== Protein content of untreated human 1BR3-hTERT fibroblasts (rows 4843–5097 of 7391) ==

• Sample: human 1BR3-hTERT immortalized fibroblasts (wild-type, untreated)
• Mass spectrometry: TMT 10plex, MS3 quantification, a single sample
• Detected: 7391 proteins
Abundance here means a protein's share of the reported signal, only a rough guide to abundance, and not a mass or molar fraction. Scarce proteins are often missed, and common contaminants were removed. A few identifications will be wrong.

4843. TFE3 Transcription factor E3 [P19532] — 31 ppm
4844. IRAK1 Interleukin-1 receptor-associated kinase 1 [P51617] — 31 ppm
4845. PTP4A2 Protein tyrosine phosphatase type IVA 2 [Q12974] — 31 ppm
4846. NAGA Alpha-N-acetylgalactosaminidase [P17050] — 31 ppm
4847. TOMM7 Mitochondrial import receptor subunit TOM7 homolog [Q9P0U1] — 31 ppm
4848. SLC35A4 SLC35A4 upstream open reading frame protein [L0R6Q1] — 31 ppm
4849. FADS1 Acyl-CoA (8-3)-desaturase [O60427] — 31 ppm
4850. FBLN1 Fibulin-1 [P23142] — 31 ppm
4851. DPCD Protein DPCD [Q9BVM2] — 31 ppm
4852. MUL1 Mitochondrial ubiquitin ligase activator of NFKB 1 [Q969V5] — 31 ppm
4853. SLC9A6 Sodium/hydrogen exchanger 6 [Q92581] — 31 ppm
4854. MAD2L1BP MAD2L1-binding protein [Q15013] — 31 ppm
4855. NECTIN2 Nectin-2 [Q92692] — 31 ppm
4856. TRIM11 E3 ubiquitin-protein ligase TRIM11 [Q96F44] — 31 ppm
4857. PTGR3 Prostaglandin reductase 3 [Q8N4Q0] — 31 ppm
4858. MED16 Mediator of RNA polymerase II transcription subunit 16 [Q9Y2X0] — 31 ppm
4859. NDUFB1 NADH dehydrogenase [ubiquinone] 1 beta subcomplex subunit 1 [O75438] — 31 ppm
4860. UBE2G2 Ubiquitin-conjugating enzyme E2 G2 [P60604] — 31 ppm
4861. RCC1L RCC1-like G exchanging factor-like protein [Q96I51] — 31 ppm
4862. C18orf32 UPF0729 protein C18orf32 [Q8TCD1] — 31 ppm
4863. RAB11FIP2 Rab11 family-interacting protein 2 [Q7L804] — 31 ppm
4864. DNPH1 5-hydroxymethyl-dUMP N-hydrolase [O43598] — 31 ppm
4865. APOBEC3C DNA dC->dU-editing enzyme APOBEC-3C [Q9NRW3] — 31 ppm
4866. PCIF1 mRNA (2'-O-methyladenosine-N(6)-)-methyltransferase [Q9H4Z3] — 31 ppm
4867. DIPK1A Divergent protein kinase domain 1A [Q5T7M9] — 31 ppm
4868. NCDN Neurochondrin [Q9UBB6] — 31 ppm
4869. LRCH4 Leucine-rich repeat and calponin homology domain-containing protein 4 [O75427] — 31 ppm
4870. TPST2 Protein-tyrosine sulfotransferase 2 [O60704] — 30 ppm
4871. MAPK9 Mitogen-activated protein kinase 9 [P45984] — 30 ppm
4872. MAP3K2 Mitogen-activated protein kinase kinase kinase 2 [Q9Y2U5] — 30 ppm
4873. NAV3 Neuron navigator 3 [Q8IVL0] — 30 ppm
4874. RNF123 E3 ubiquitin-protein ligase RNF123 [Q5XPI4] — 30 ppm
4875. ARAP3 Arf-GAP with Rho-GAP domain, ANK repeat and PH domain-containing protein 3 [Q8WWN8] — 30 ppm
4876. INTS2 Integrator complex subunit 2 [Q9H0H0] — 30 ppm
4877. ZNF787 Zinc finger protein 787 [Q6DD87] — 30 ppm
4878. BLOC1S5 Biogenesis of lysosome-related organelles complex 1 subunit 5 [Q8TDH9] — 30 ppm
4879. CHD9 Chromodomain-helicase-DNA-binding protein 9 [Q3L8U1] — 30 ppm
4880. DPH1 2-(3-amino-3-carboxypropyl)histidine synthase subunit 1 [Q9BZG8] — 30 ppm
4881. NUDT16L1 Tudor-interacting repair regulator protein [Q9BRJ7] — 30 ppm
4882. TEX2 Testis-expressed protein 2 [Q8IWB9] — 30 ppm
4883. MARCHF6 E3 ubiquitin-protein ligase MARCHF6 [O60337] — 30 ppm
4884. RBMS1 RNA-binding motif, single-stranded-interacting protein 1 [P29558] — 30 ppm
4885. PDF Peptide deformylase, mitochondrial [Q9HBH1] — 30 ppm
4886. C1orf174 UPF0688 protein C1orf174 [Q8IYL3] — 30 ppm
4887. TMEM65 Transmembrane protein 65 [Q6PI78] — 30 ppm
4888. HIF1AN Hypoxia-inducible factor 1-alpha inhibitor [Q9NWT6] — 30 ppm
4889. HDHD5 Haloacid dehalogenase-like hydrolase domain-containing 5 [Q9BXW7] — 30 ppm
4890. NME6 Nucleoside diphosphate kinase 6 [O75414] — 30 ppm
4891. GSTM2 Glutathione S-transferase Mu 2 [P28161] — 30 ppm
4892. SIK3 Serine/threonine-protein kinase SIK3 [Q9Y2K2] — 30 ppm
4893. CMSS1 Protein CMSS1 [Q9BQ75] — 30 ppm
4894. RFX1 MHC class II regulatory factor RFX1 [P22670] — 30 ppm
4895. ARHGAP23 Rho GTPase-activating protein 23 [Q9P227] — 30 ppm
4896. PAIP2 Polyadenylate-binding protein-interacting protein 2 [Q9BPZ3] — 30 ppm
4897. CRACR2A EF-hand calcium-binding domain-containing protein 4B [Q9BSW2] — 30 ppm
4898. RNF149 E3 ubiquitin-protein ligase RNF149 [Q8NC42] — 30 ppm
4899. UNK RING finger protein unkempt homolog [Q9C0B0] — 30 ppm
4900. FBXO38 F-box only protein 38 [Q6PIJ6] — 30 ppm
4901. ATP11B Phospholipid-transporting ATPase IF [Q9Y2G3] — 30 ppm
4902. ETV6 Transcription factor ETV6 [P41212] — 30 ppm
4903. COPZ2 Coatomer subunit zeta-2 [Q9P299] — 30 ppm
4904. SNX33 Sorting nexin-33 [Q8WV41] — 30 ppm
4905. SUCO SUN domain-containing ossification factor [Q9UBS9] — 30 ppm
4906. NDUFB8 NADH dehydrogenase [ubiquinone] 1 beta subcomplex subunit 8, mitochondrial [O95169] — 30 ppm
4907. PHF19 PHD finger protein 19 [Q5T6S3] — 30 ppm
4908. ZDHHC20 Palmitoyltransferase ZDHHC20 [Q5W0Z9] — 30 ppm
4909. RUFY2 RUN and FYVE domain-containing protein 2 [Q8WXA3] — 30 ppm
4910. INPP5F Phosphatidylinositide phosphatase SAC2 [Q9Y2H2] — 30 ppm
4911. PINX1 PIN2/TERF1-interacting telomerase inhibitor 1 [Q96BK5] — 30 ppm
4912. EFR3A Protein EFR3 homolog A [Q14156] — 30 ppm
4913. JUNB Transcription factor JunB [P17275] — 30 ppm
4914. BUB1 Mitotic checkpoint serine/threonine-protein kinase BUB1 [O43683] — 30 ppm
4915. TENM2 Teneurin-2 [Q9NT68] — 30 ppm
4916. FBXW11 F-box/WD repeat-containing protein 11 [Q9UKB1] — 30 ppm
4917. PAXIP1 PAX-interacting protein 1 [Q6ZW49] — 30 ppm
4918. QTRT2 Queuine tRNA-ribosyltransferase accessory subunit 2 [Q9H974] — 30 ppm
4919. PHF2 Lysine-specific demethylase PHF2 [O75151] — 30 ppm
4920. HYCC1 Hyccin [Q9BYI3] — 30 ppm
4921. OPA3 Optic atrophy 3 protein [Q9H6K4] — 30 ppm
4922. IFT25 Intraflagellar transport protein 25 homolog [Q9Y547] — 30 ppm
4923. ATF7IP Activating transcription factor 7-interacting protein 1 [Q6VMQ6] — 30 ppm
4924. GPD1L Glycerol-3-phosphate dehydrogenase 1-like protein [Q8N335] — 30 ppm
4925. FTL Ferritin light chain [P02792] — 30 ppm
4926. VAV2 Guanine nucleotide exchange factor VAV2 [P52735] — 30 ppm
4927. NUBPL Iron-sulfur cluster transfer protein NUBPL [Q8TB37] — 30 ppm
4928. SLC25A4 ADP/ATP translocase 1 [P12235] — 30 ppm
4929. TST Thiosulfate sulfurtransferase [Q16762] — 30 ppm
4930. NQO2 Ribosyldihydronicotinamide dehydrogenase [quinone] [P16083] — 30 ppm
4931. BET1L BET1-like protein [Q9NYM9] — 30 ppm
4932. CMC1 COX assembly mitochondrial protein homolog [Q7Z7K0] — 30 ppm
4933. IFT81 Intraflagellar transport protein 81 homolog [Q8WYA0] — 29 ppm
4934. ZFX Zinc finger X-chromosomal protein [P17010] — 29 ppm
4935. GPSM2 G-protein-signaling modulator 2 [P81274] — 29 ppm
4936. POM121C Nuclear envelope pore membrane protein POM 121C [A8CG34] — 29 ppm
4937. PLD3 5'-3' exonuclease PLD3 [Q8IV08] — 29 ppm
4938. MAP3K7 Mitogen-activated protein kinase kinase kinase 7 [O43318] — 29 ppm
4939. CDK11B Cyclin-dependent kinase 11B [P21127] — 29 ppm
4940. ASDURF ASNSD1 upstream open reading frame protein [L0R819] — 29 ppm
4941. TNFRSF12A Tumor necrosis factor receptor superfamily member 12A [Q9NP84] — 29 ppm
4942. DIP2A Disco-interacting protein 2 homolog A [Q14689] — 29 ppm
4943. SMG9 Nonsense-mediated mRNA decay factor SMG9 [Q9H0W8] — 29 ppm
4944. OSBPL1A Oxysterol-binding protein-related protein 1 [Q9BXW6] — 29 ppm
4945. HPF1 Histone PARylation factor 1 [Q9NWY4] — 29 ppm
4946. APC Adenomatous polyposis coli protein [P25054] — 29 ppm
4947. SGO2 Shugoshin 2 [Q562F6] — 29 ppm
4948. GUF1 Translation factor GUF1, mitochondrial [Q8N442] — 29 ppm
4949. HEG1 Protein HEG homolog 1 [Q9ULI3] — 29 ppm
4950. ADA Adenosine deaminase [P00813] — 29 ppm
4951. TOP3B DNA topoisomerase 3-beta-1 [O95985] — 29 ppm
4952. MGST3 Glutathione S-transferase 3, mitochondrial [O14880] — 29 ppm
4953. IL6ST Interleukin-6 receptor subunit beta [P40189] — 29 ppm
4954. SYDE1 Rho GTPase-activating protein SYDE1 [Q6ZW31] — 29 ppm
4955. ZFYVE9 Zinc finger FYVE domain-containing protein 9 [O95405] — 29 ppm
4956. TMEM11 Transmembrane protein 11, mitochondrial [P17152] — 29 ppm
4957. PIP5K1A Phosphatidylinositol 4-phosphate 5-kinase type-1 alpha [Q99755] — 29 ppm
4958. TPP1 Tripeptidyl-peptidase 1 [O14773] — 29 ppm
4959. MAX Protein max [P61244] — 29 ppm
4960. DHX32 Putative pre-mRNA-splicing factor ATP-dependent RNA helicase DHX32 [Q7L7V1] — 29 ppm
4961. SLC17A5 Sialin [Q9NRA2] — 29 ppm
4962. RAB8B Ras-related protein Rab-8B [Q92930] — 29 ppm
4963. FDX1 Adrenodoxin, mitochondrial [P10109] — 29 ppm
4964. UBP1 Upstream-binding protein 1 [Q9NZI7] — 29 ppm
4965. LLPH Protein LLP homolog [Q9BRT6] — 29 ppm
4966. PLEKHJ1 Pleckstrin homology domain-containing family J member 1 [Q9NW61] — 29 ppm
4967. CLMP CXADR-like membrane protein [Q9H6B4] — 29 ppm
4968. BPHL Serine hydrolase BPHL [Q86WA6] — 29 ppm
4969. FKBP14 Peptidyl-prolyl cis-trans isomerase FKBP14 [Q9NWM8] — 29 ppm
4970. GNAI1 Guanine nucleotide-binding protein G(i) subunit alpha-1 [P63096] — 29 ppm
4971. ANTXR2 Anthrax toxin receptor 2 [P58335] — 29 ppm
4972. IER3IP1 Immediate early response 3-interacting protein 1 [Q9Y5U9] — 29 ppm
4973. TRAPPC13 Trafficking protein particle complex subunit 13 [A5PLN9] — 29 ppm
4974. PIGU GPI-anchor transamidase component PIGU [Q9H490] — 29 ppm
4975. CMTM6 CKLF-like MARVEL transmembrane domain-containing protein 6 [Q9NX76] — 29 ppm
4976. MYEF2 Myelin expression factor 2 [Q9P2K5] — 29 ppm
4977. TRAPPC12 Trafficking protein particle complex subunit 12 [Q8WVT3] — 29 ppm
4978. COL4A1 Collagen alpha-1(IV) chain [P02462] — 29 ppm
4979. MANBAL Protein MANBAL [Q9NQG1] — 29 ppm
4980. TXNIP Thioredoxin-interacting protein [Q9H3M7] — 29 ppm
4981. ARFRP1 ADP-ribosylation factor-related protein 1 [Q13795] — 29 ppm
4982. ZNF444 Zinc finger protein 444 [Q8N0Y2] — 29 ppm
4983. RPL26 Large ribosomal subunit protein uL24 [P61254] — 29 ppm
4984. PUS7L Pseudouridylate synthase PUS7L [Q9H0K6] — 29 ppm
4985. F3 Tissue factor [P13726] — 29 ppm
4986. BNIP1 Vesicle transport protein SEC20 [Q12981] — 29 ppm
4987. SHKBP1 SH3KBP1-binding protein 1 [Q8TBC3] — 28 ppm
4988. CDKL5 Cyclin-dependent kinase-like 5 [O76039] — 28 ppm
4989. COQ6 Ubiquinone biosynthesis monooxygenase COQ6, mitochondrial [Q9Y2Z9] — 28 ppm
4990. BUB1B Mitotic checkpoint serine/threonine-protein kinase BUB1 beta [O60566] — 28 ppm
4991. FOSL2 Fos-related antigen 2 [P15408] — 28 ppm
4992. SGTB Small glutamine-rich tetratricopeptide repeat-containing protein beta [Q96EQ0] — 28 ppm
4993. GTF2A1 Transcription initiation factor IIA subunit 1 [P52655] — 28 ppm
4994. SYTL4 Synaptotagmin-like protein 4 [Q96C24] — 28 ppm
4995. TMED8 Protein TMED8 [Q6PL24] — 28 ppm
4996. HS1BP3 HCLS1-binding protein 3 [Q53T59] — 28 ppm
4997. GPN1 GPN-loop GTPase 1 [Q9HCN4] — 28 ppm
4998. CLEC11A C-type lectin domain family 11 member A [Q9Y240] — 28 ppm
4999. DIPK2A Divergent protein kinase domain 2A [Q8NDZ4] — 28 ppm
5000. ZCCHC3 Zinc finger CCHC domain-containing protein 3 [Q9NUD5] — 28 ppm
5001. FAM8A1 Protein FAM8A1 [Q9UBU6] — 28 ppm
5002. SMPD1 Sphingomyelin phosphodiesterase [P17405] — 28 ppm
5003. APOE Apolipoprotein E [P02649] — 28 ppm
5004. EXOSC5 Exosome complex component RRP46 [Q9NQT4] — 28 ppm
5005. OSBPL10 Oxysterol-binding protein-related protein 10 [Q9BXB5] — 28 ppm
5006. HPS5 BLOC-2 complex member HPS5 [Q9UPZ3] — 28 ppm
5007. RPE Ribulose-phosphate 3-epimerase [Q96AT9] — 28 ppm
5008. CSNK1G1 Casein kinase I isoform gamma-1 [Q9HCP0] — 28 ppm
5009. TEP1 Telomerase protein component 1 [Q99973] — 28 ppm
5010. RAB2B Ras-related protein Rab-2B [Q8WUD1] — 28 ppm
5011. TTC19 Tetratricopeptide repeat protein 19, mitochondrial [Q6DKK2] — 28 ppm
5012. NAA30 N-alpha-acetyltransferase 30 [Q147X3] — 28 ppm
5013. COMMD2 COMM domain-containing protein 2 [Q86X83] — 28 ppm
5014. MCOLN2 Mucolipin-2 [Q8IZK6] — 28 ppm
5015. HAUS5 HAUS augmin-like complex subunit 5 [O94927] — 28 ppm
5016. FAM219A Protein FAM219A [Q8IW50] — 28 ppm
5017. TSPAN10 Tetraspanin-10 [Q9H1Z9] — 28 ppm
5018. POLB DNA polymerase beta [P06746] — 28 ppm
5019. DECR2 Peroxisomal 2,4-dienoyl-CoA reductase [(3E)-enoyl-CoA-producing] [Q9NUI1] — 28 ppm
5020. USP33 Ubiquitin carboxyl-terminal hydrolase 33 [Q8TEY7] — 28 ppm
5021. NDUFA3 NADH dehydrogenase [ubiquinone] 1 alpha subcomplex subunit 3 [O95167] — 28 ppm
5022. CCDC186 Coiled-coil domain-containing protein 186 [Q7Z3E2] — 28 ppm
5023. SLC2A3 Solute carrier family 2, facilitated glucose transporter member 3 [P11169] — 28 ppm
5024. MDP1 Magnesium-dependent phosphatase 1 [Q86V88] — 28 ppm
5025. IAH1 Isoamyl acetate-hydrolyzing esterase 1 homolog [Q2TAA2] — 28 ppm
5026. UNC13B Protein unc-13 homolog B [O14795] — 28 ppm
5027. ENTPD5 Nucleoside diphosphate phosphatase ENTPD5 [O75356] — 28 ppm
5028. CABIN1 Calcineurin-binding protein cabin-1 [Q9Y6J0] — 28 ppm
5029. MED22 Mediator of RNA polymerase II transcription subunit 22 [Q15528] — 28 ppm
5030. EVI2A Protein EVI2A [P22794] — 28 ppm
5031. AJUBA LIM domain-containing protein ajuba [Q96IF1] — 28 ppm
5032. LYRM7 Complex III assembly factor LYRM7 [Q5U5X0] — 28 ppm
5033. BICD1 Protein bicaudal D homolog 1 [Q96G01] — 28 ppm
5034. SPPL2A Signal peptide peptidase-like 2A [Q8TCT8] — 28 ppm
5035. JPH2 Junctophilin-2 [Q9BR39] — 28 ppm
5036. WDR76 WD repeat-containing protein 76 [Q9H967] — 28 ppm
5037. USP22 Ubiquitin carboxyl-terminal hydrolase 22 [Q9UPT9] — 28 ppm
5038. MLST8 Target of rapamycin complex subunit LST8 [Q9BVC4] — 28 ppm
5039. VPS13D Intermembrane lipid transfer protein VPS13D [Q5THJ4] — 28 ppm
5040. PEF1 Peflin [Q9UBV8] — 28 ppm
5041. NLGN1 Neuroligin-1 [Q8N2Q7] — 28 ppm
5042. MSRB3 Methionine-R-sulfoxide reductase B3 [Q8IXL7] — 27 ppm
5043. NAA20 N-alpha-acetyltransferase 20 [P61599] — 27 ppm
5044. CACUL1 CDK2-associated and cullin domain-containing protein 1 [Q86Y37] — 27 ppm
5045. TXNDC15 Thioredoxin domain-containing protein 15 [Q96J42] — 27 ppm
5046. TBP TATA-box-binding protein [P20226] — 27 ppm
5047. LSM1 U6 snRNA-associated Sm-like protein LSm1 [O15116] — 27 ppm
5048. CDK2AP1 Cyclin-dependent kinase 2-associated protein 1 [O14519] — 27 ppm
5049. HAUS4 HAUS augmin-like complex subunit 4 [Q9H6D7] — 27 ppm
5050. IFT27 Intraflagellar transport protein 27 homolog [Q9BW83] — 27 ppm
5051. EMC9 ER membrane protein complex subunit 9 [Q9Y3B6] — 27 ppm
5052. MCEE Methylmalonyl-CoA epimerase, mitochondrial [Q96PE7] — 27 ppm
5053. NGRN Neugrin [Q9NPE2] — 27 ppm
5054. BID BH3-interacting domain death agonist [P55957] — 27 ppm
5055. C14orf119 Uncharacterized protein C14orf119 [Q9NWQ9] — 27 ppm
5056. ARLN Sarcoplasmic/endoplasmic reticulum calcium ATPase regulator ARLN [Q8WVX3] — 27 ppm
5057. ZNF574 Zinc finger protein 574 [Q6ZN55] — 27 ppm
5058. PPP1R11 E3 ubiquitin-protein ligase PPP1R11 [O60927] — 27 ppm
5059. RRM2B Ribonucleoside-diphosphate reductase subunit M2 B [Q7LG56] — 27 ppm
5060. WNT5B Protein Wnt-5b [Q9H1J7] — 27 ppm
5061. TOMM5 Mitochondrial import receptor subunit TOM5 homolog [Q8N4H5] — 27 ppm
5062. TADA3 Transcriptional adapter 3 [O75528] — 27 ppm
5063. DHX33 ATP-dependent RNA helicase DHX33 [Q9H6R0] — 27 ppm
5064. TCF3 Transcription factor E2-alpha [P15923] — 27 ppm
5065. POLR2J DNA-directed RNA polymerase II subunit RPB11-a [P52435] — 27 ppm
5066. GM2A Ganglioside GM2 activator [P17900] — 27 ppm
5067. ZDHHC13 Palmitoyltransferase ZDHHC13 [Q8IUH4] — 27 ppm
5068. SSH3 Protein phosphatase Slingshot homolog 3 [Q8TE77] — 27 ppm
5069. PDCD2L Programmed cell death protein 2-like [Q9BRP1] — 27 ppm
5070. TUBB8 Tubulin beta-8 chain [Q3ZCM7] — 27 ppm
5071. PLA2G4A Cytosolic phospholipase A2 [P47712] — 27 ppm
5072. NAB2 NGFI-A-binding protein 2 [Q15742] — 27 ppm
5073. HSDL1 Inactive hydroxysteroid dehydrogenase-like protein 1 [Q3SXM5] — 27 ppm
5074. PRXL2C Peroxiredoxin-like 2C [Q7RTV5] — 27 ppm
5075. PHACTR4 Phosphatase and actin regulator 4 [Q8IZ21] — 27 ppm
5076. MRPL55 Large ribosomal subunit protein mL55 [Q7Z7F7] — 27 ppm
5077. GOSR2 Golgi SNAP receptor complex member 2 [O14653] — 27 ppm
5078. TTC5 Tetratricopeptide repeat protein 5 [Q8N0Z6] — 27 ppm
5079. TMA7 Translation machinery-associated protein 7 [Q9Y2S6] — 27 ppm
5080. NHEJ1 Non-homologous end-joining factor 1 [Q9H9Q4] — 27 ppm
5081. BICC1 Protein bicaudal C homolog 1 [Q9H694] — 27 ppm
5082. MFSD5 Molybdate-anion transporter [Q6N075] — 27 ppm
5083. KAZN Kazrin [Q674X7] — 27 ppm
5084. ATF6 Cyclic AMP-dependent transcription factor ATF-6 alpha [P18850] — 27 ppm
5085. UBE2J2 Ubiquitin-conjugating enzyme E2 J2 [Q8N2K1] — 27 ppm
5086. BORCS6 BLOC-1-related complex subunit 6 [Q96GS4] — 27 ppm
5087. FBXO9 F-box only protein 9 [Q9UK97] — 27 ppm
5088. UBAC2 Ubiquitin-associated domain-containing protein 2 [Q8NBM4] — 27 ppm
5089. DDHD1 Phospholipase DDHD1 [Q8NEL9] — 27 ppm
5090. SURF2 Surfeit locus protein 2 [Q15527] — 27 ppm
5091. CCDC9 Coiled-coil domain-containing protein 9 [Q9Y3X0] — 27 ppm
5092. STK17B Serine/threonine-protein kinase 17B [O94768] — 27 ppm
5093. THAP12 52 kDa repressor of the inhibitor of the protein kinase [O43422] — 27 ppm
5094. CAMLG Guided entry of tail-anchored proteins factor CAMLG [P49069] — 27 ppm
5095. FBXW8 F-box/WD repeat-containing protein 8 [Q8N3Y1] — 27 ppm
5096. ANAPC13 Anaphase-promoting complex subunit 13 [Q9BS18] — 27 ppm
5097. GGA2 ADP-ribosylation factor-binding protein GGA2 [Q9UJY4] — 27 ppm